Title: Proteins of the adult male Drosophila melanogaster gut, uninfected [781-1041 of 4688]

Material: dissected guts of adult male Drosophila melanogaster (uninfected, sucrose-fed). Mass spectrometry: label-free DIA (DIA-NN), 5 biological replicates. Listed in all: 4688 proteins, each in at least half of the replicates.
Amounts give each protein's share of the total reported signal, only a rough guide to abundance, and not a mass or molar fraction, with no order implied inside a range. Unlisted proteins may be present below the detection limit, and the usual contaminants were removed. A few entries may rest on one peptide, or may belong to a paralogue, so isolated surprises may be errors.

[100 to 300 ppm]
  13506 (FI23916p1)
  26-29-p (26-29kD-proteinase)
  38C.55 (Lysosomal Pro-X carboxypeptidase)
  ABCB7 (ATP binding cassette subfamily B member 7, isoform A)
  ACC (Acetyl-CoA carboxylase)
  Acp26Aa (Accessory gland-specific peptide 26Aa)
  Acp53C14a (ACP53C14A)
  Act88F (Actin, indirect flight muscle)
  Actn (Alpha-actinin, sarcomeric)
  AGBE (1,4-alpha-glucan branching enzyme)
  AhcyL1 (Adenosylhomocysteinase-like 1)
  AlaRS (Alanine--tRNA ligase, cytoplasmic)
  alpha-Est7 (Carboxylic ester hydrolase)
  alphaCOP (Coatomer subunit alpha)
  AMPdeam (AMP deaminase)
  Amph (Endophilin-A)
  anon-37B-2 (Calcium load-activated calcium channel)
  anon-WO0118547.268 (Uncharacterized protein, isoform C)
  anon-WO0118547.398 (LD45254p)
  anon-WO02059370.13 (Carboxypeptidase)
  AP-2sigma (AP complex subunit sigma)
  Apt1 (Palmitoyl-protein hydrolase)
  Ar4 (LD24696p)
  AsnRS (Asparagine--tRNA ligase)
  ATP6AP2 (ATPase H(+)-transporting accessory protein 2)
  ATPCL (ATP-citrate synthase)
  ATPsynCF6 (ATP synthase-coupling factor 6, mitochondrial)
  BcDNA:GH08902 (Aldose 1-epimerase)
  BcDNA:RE57454 (GEO12560p1)
  ben (Ubiquitin-conjugating enzyme E2 N)
  beta'COP (Coatomer subunit beta')
  betaCOP (Coatomer subunit beta)
  BG:DS07851.4 (DUF3472 domain-containing protein)
  bor (ATPase family AAA domain-containing protein 3A homolog)
  BVR (TA01656p1)
  Cand1 (Cullin-associated NEDD8-dissociated protein 1)
  CAP (CAP, isoform AC)
  CCT1 (T-complex protein 1 subunit alpha)
  CCT5 (T-complex protein 1 subunit epsilon)
  CCT6 (Chaperonin containing TCP1 subunit 6)
  CCT7 (T-complex protein 1 subunit eta)
  CCT8 (T-complex protein 1 subunit theta)
  Cdc42 (Cdc42 homolog)
  CG13364 (Translation machinery-associated protein 7 homolog)
  CG1354 (Obg-like ATPase 1)
  CG3950 (Uncharacterized protein, isoform T)
  CG8635 (Zinc finger CCCH domain-containing protein 15 homolog)
  CG8907-RB (FI19927p1)
  Chchd2 (Coiled-coil-helix-coiled-coil-helix domain containing 2, isoform A)
  CkIalpha (Casein kinase I isoform alpha)
  Clc (Clathrin light chain)
  Cmpk (UMP-CMP kinase)
  cni (Protein cornichon)
  Cnx99A (Calnexin 99A, isoform A)
  COX5A (Cytochrome c oxidase subunit 5A, mitochondrial)
  cpa (F-actin-capping protein subunit alpha)
  cpb (F-actin-capping protein subunit beta)
  ctp (Dynein light chain 1, cytoplasmic)
  Cyp12a5 (Probable cytochrome P450 12a5, mitochondrial)
  Cyp12c1 (Probable cytochrome P450 12c1, mitochondrial)
  Cyp28a5 (Probable cytochrome P450 28a5)
  Cyp4d1 (Cytochrome P450 4d1)
  Cyp6a8/Cyp6a21/Cyp6a18 (Cytochrome P450 6a8)
  D1 (Chromosomal protein D1)
  dally (Division abnormally delayed protein)
  dare (NADPH:adrenodoxin oxidoreductase, mitochondrial)
  Decay (AT03047p)
  Desat1 (Desaturase 1, isoform A)
  Dhc64C (Dynein heavy chain, cytoplasmic)
  Dmel\CG10300 (CRAL-TRIO domain-containing protein)
  Dmel\CG10527 (Farnesoic acid O-methyl transferase domain-containing protein)
  Dmel\CG11034 (Venom dipeptidyl peptidase 4)
  Dmel\CG11267 (10 kDa heat shock protein, mitochondrial)
  Dmel\CG11737 (RE12402p)
  Dmel\CG11857 (Uncharacterized protein, isoform C)
  Dmel\CG11980 (RE51612p)
  Dmel\CG12237 (LP01149p)
  Dmel\CG13659 (IP11858p)
  Dmel\CG13887 (Endoplasmic reticulum transmembrane protein)
  Dmel\CG14966 (RE68649p)
  Dmel\CG15533 (Sphingomyelin phosphodiesterase)
  Dmel\CG15784 (IP13321p)
  Dmel\CG1635 (LD44914p)
  Dmel\CG18180 (Peptidase S1 domain-containing protein)
  Dmel\CG18585 (Zinc carboxypeptidase A 1)
  Dmel\CG1890 (Tubulin-specific chaperone A)
  Dmel\CG3106 (GH10201p)
  Dmel\CG31548 (Ketoreductase domain-containing protein)
  Dmel\CG32719 (DUF4729 domain-containing protein)
  Dmel\CG34220 (Chitin-binding type-2 domain-containing protein)
  Dmel\CG3706 (EG:BACR7A4.20 protein)
  Dmel\CG3906 (GH08205p)
  Dmel\CG3984 (Uncharacterized protein)
  Dmel\CG4115 (LD12305p)
  Dmel\CG5946 (NADH-cytochrome b5 reductase)
  Dmel\CG6180 (GH25425p)
  Dmel\CG7322 (RH57257p)
  Dmel\CG7966 (Methanethiol oxidase)
  Dmel\CG8003 (LD35289p)
  Dmel\CG8560 (GH20109p)
  Dmel\CG8665 (10-formyltetrahydrofolate dehydrogenase)
  Dmel\CG8778 (SD19268p)
  Dmel\CG9281 (ATP-binding cassette sub-family F member 2)
  Dmel\CG9330 (ATP-binding cassette sub-family F member 3)
  Dmel\CG9512 (GH11762p)
  Edem1 (alpha-1,2-Mannosidase)
  EG:BACR42I17.2 (EG:BACR42I17.2 protein)
  Eglp4 (Entomoglyceroporin 4, isoform F)
  eIF3e (Eukaryotic translation initiation factor 3 subunit E)
  eIF3g1 (Eukaryotic translation initiation factor 3 subunit G-1)
  eIF3j (Eukaryotic translation initiation factor 3 subunit J)
  eIF3l (Eukaryotic translation initiation factor 3 subunit L)
  eIF3m (Eukaryotic translation initiation factor 3 subunit M)
  eIF4B (Eukaryotic initiation factor 4B)
  eIF4G1 (Eukaryotic translation initiation factor 4G1, isoform B)
  Elp4 (Elongator complex protein 4)
  Est-6 (Esterase-6)
  Fas2 (Fasciclin-2)
  Fib (rRNA 2'-O-methyltransferase fibrillarin)
  Fkbp39 (39 kDa FK506-binding nuclear protein)
  Fuca (Putative alpha-L-fucosidase)
  Fundc1 (RE45833p)
  G6pd (Glucose-6-phosphate 1-dehydrogenase)
  gammaCOP (Coatomer subunit gamma)
  Gclc (Glutamate--cysteine ligase)
  GCS2beta (Glucosidase 2 subunit beta)
  Gel (Gelsolin)
  Gk2 (Glycerol kinase)
  Glo1 (Lactoylglutathione lyase)
  glob1 (GEO09476p1)
  GlyRS (Glycine--tRNA ligase)
  Gmppb (Mannose-1-phosphate guanylyltransferase catalytic subunit beta)
  Gpo1 (Glycerol-3-phosphate dehydrogenase)
  GstE12 (Glutathione S transferase E12, isoform A)
  GstT1 (Glutathione S transferase T1)
  Hacl (2-hydroxyacyl-CoA lyase)
  hdly (Hadley, isoform B)
  Hex-A (Phosphotransferase)
  Hexo2 (Beta-N-acetylhexosaminidase)
  His2A (Histone H2A)
  hlk (Lethal (2) 01289, isoform F)
  HmgZ (High mobility group protein Z)
  Hmu (Adipocyte plasma membrane-associated protein Hemomucin)
  Hrb98DE/Hrb87F (Heterogeneous nuclear ribonucleoprotein A1)
  Hsc70Cb (Hsc70Cb, isoform G)
  Hsdl2 (Hydroxysteroid dehydrogenase-like protein 2)
  HspB8 (RE23625p)
  Idgf4 (Chitinase-like protein Idgf4)
  Imp (IGF-II mRNA-binding protein, isoform L)
  JhI-26 (Juvenile hormone-inducible protein 26)
  Jon25Bi (Jonah 25Bi)
  Kap-alpha3 (Importin subunit alpha)
  kermit (GH21964p)
  Khc (Kinesin heavy chain)
  Klc (Kinesin light chain)
  Kyat (FI04487p)
  l(2)k09913 (LD15586p)
  l(3)73Ah (Lethal (3) 73Ah, isoform A)
  Lam (Lamin Dm0)
  LanB1 (Laminin subunit beta-1)
  LanB2 (Laminin subunit gamma-1)
  Lasp (LIM and SH3 domain protein Lasp)
  Letm1 (Mitochondrial proton/calcium exchanger protein)
  LeuRS (Leucine--tRNA ligase)
  Lon (Lon protease homolog, mitochondrial)
  Lpin (Phosphatidate phosphatase)
  Lsp2 (Larval serum protein 2)
  Ltn1 (E3 ubiquitin-protein ligase listerin)
  Mccc1 (GM14617p)
  MetRS (Methionine--tRNA ligase, cytoplasmic)
  MME1/colt (Mitochondrial magnesium exporter 1)
  mRpL1 (Large ribosomal subunit protein uL1m)
  mRpL51 (Large ribosomal subunit protein mL51)
  Mtap (S-methyl-5'-thioadenosine phosphorylase)
  mts (Serine/threonine-protein phosphatase PP2A)
  mus201 (FI23547p1)
  ND-30 (NADH dehydrogenase [ubiquinone] iron-sulfur protein 3, mitochondrial)
  ND-49 (Complex I-49kD)
  Ndg (Nidogen)
  Nlp (Nucleoplasmin-like protein)
  Nsf2 (Vesicle-fusing ATPase 2)
  Ntf-2 (NTF2-related export protein)
  Oatp33Eb (Organic anion transporting polypeptide 33Eb)
  Osbp (Oxysterol-binding protein)
  Ost48 (Dolichyl-diphosphooligosaccharide--protein glycosyltransferase 48 kDa subunit)
  Paics (Bifunctional phosphoribosylaminoimidazole carboxylase/phosphoribosylaminoimidazole succinocarboxamide synthetase)
  Pex11ab (Peroxin 11)
  Pfk (ATP-dependent 6-phosphofructokinase)
  Pgls (Probable 6-phosphogluconolactonase)
  Pgm1 (Phosphoglucomutase 1)
  primo-1 (Low molecular weight phosphotyrosine protein phosphatase 1)
  Prosalpha4 (Proteasome subunit alpha type-7-1)
  Prosbeta6 (Proteasome subunit beta type-1)
  prtp (Thioredoxin domain-containing protein 5 homolog)
  Prx5 (Peroxiredoxin-5)
  pyd3 (Beta-alanine synthase)
  Q9VKZ7_DROME (Nicalin)
  QIL1 (MICOS complex subunit MIC13 homolog QIL1)
  Rab2 (Ras-related protein Rab-2)
  Rab6 (Ras-related protein Rab6)
  Rala (Ras-related protein Ral-a)
  Rdh1 (NADP-retinol dehydrogenase)
  REG (LD45860p)
  rhea (Rhea, isoform B)
  Rm62/bel (ATP-dependent RNA helicase p62)
  Rpn1 (26S proteasome non-ATPase regulatory subunit 2)
  Rpn10 (26S proteasome non-ATPase regulatory subunit 4)
  Rpn11 (26S proteasome non-ATPase regulatory subunit 14)
  Rpn13 (Proteasomal ubiquitin receptor ADRM1 homolog)
  Rpn5 (GH11341p)
  Rpn6 (26S proteasome non-ATPase regulatory subunit 11)
  Rpn7 (26S proteasome non-ATPase regulatory subunit 6)
  Rpn8 (26S proteasome non-ATPase regulatory subunit 7)
  RpS12 (Small ribosomal subunit protein eS12)
  Rpt1 (26S proteasome regulatory subunit 7)
  Rpt3 (26S proteasome regulatory complex subunit p48A)
  ry (Xanthine dehydrogenase)
  Saf-B (Scaffold attachment factor B, isoform B)
  Sbds (Ribosome maturation protein SBDS)
  Sc2 (Very-long-chain enoyl-CoA reductase)
  SC35 (LD32469p)
  Scot (Succinyl-CoA:3-ketoacid-coenzyme A transferase, mitochondrial)
  ScpX (Sterol carrier protein 2)
  Sems (Seminase)
  SF2 (Splicing factor, arginine/serine-rich 1)
  Sfp38D (Seminal fluid protein 38D)
  Sfxn1-3 (Sideroflexin-1-3)
  shi (Dynamin)
  shot (Short stop, isoform H)
  SmD2 (Probable small nuclear ribonucleoprotein Sm D2)
  SmE (Probable small nuclear ribonucleoprotein E)
  Snx1 (FI18122p1)
  Spase22-23 (Signal peptidase complex subunit 3)
  Spn55B (SD11922p)
  Spn77Bc (GH21475p)
  Spp (SD07518p)
  Sps1 (Inactive selenide, water dikinase-like protein)
  sqh (Myosin regulatory light chain sqh)
  Srp14 (Signal recognition particle 14 kDa protein)
  SrpRalpha (Signal recognition particle receptor subunit alpha homolog)
  Ssadh (Succinate-semialdehyde dehydrogenase)
  stck (LIM domain-containing protein)
  Stt3A (Dolichyl-diphosphooligosaccharide--protein glycotransferase)
  Su(P) (Prostaglandin E synthase 2)
  Sumo (Small ubiquitin-related modifier)
  sun (Protein stunted)
  Synd (Syndapin, isoform C)
  Syp (Syncrip, isoform Q)
  tzn (Tenzing norgay, isoform C)
  UQCR-6.4 (GEO11443p1)
  ValRS (Valine--tRNA ligase)
  vanin-like (Vanin-like protein 1)
  VhaAC45 (V-type proton ATPase subunit S1)
  VhaM9.7-b (V-type proton ATPase subunit)
  Vps35 (Vacuolar protein sorting-associated protein 35)
  Wbp2 (WW domain binding protein 2, isoform E)
  whd (Carnitine O-palmitoyltransferase)
  wrd (Well-rounded, isoform B)
  yip7 (Machete)
  Zasp66 (Z band alternatively spliced PDZ-motif protein 66, isoform E)
  zetaTry (Trypsin zeta)